Homo sapiens Dual oxidase maturation factor 2 (DUOXA2)

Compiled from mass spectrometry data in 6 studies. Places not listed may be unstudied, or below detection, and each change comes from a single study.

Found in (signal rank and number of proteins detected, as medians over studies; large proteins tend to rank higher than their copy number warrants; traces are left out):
- induced hepatocytes | #1700 of 5900 (1 study)
- granulosa cells | #1800 of 5700 (1 study)
- urothelial tumoroids | #2500 of 3800 (1 study)
- iPSC-derived cardiomyocytes | #3600 of 6500 (1 study)

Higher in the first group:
- induced hepatocytes vs iPSCs, both control — induced hepatocytes differentiated from human iPSCs in culture vs human induced pluripotent stem cells — quantified only in iHep control (n=5)
- day 17 of differentiation vs day 0 iPSCs — human Ff-I01 iPSCs differentiated into hepatocyte-like cells in 2D culture — 200× (n=2)
- day 21 of differentiation vs day 0 iPSCs — human Ff-I01 iPSCs differentiated into hepatocyte-like cells in 2D culture — 420× (n=3)
- basal-out suspension culture vs Matrigel culture, both in differentiation medium for 6 days — human jejunal enteroids derived from adult stem cells — quantified only in Basal-out enteroids (n=4)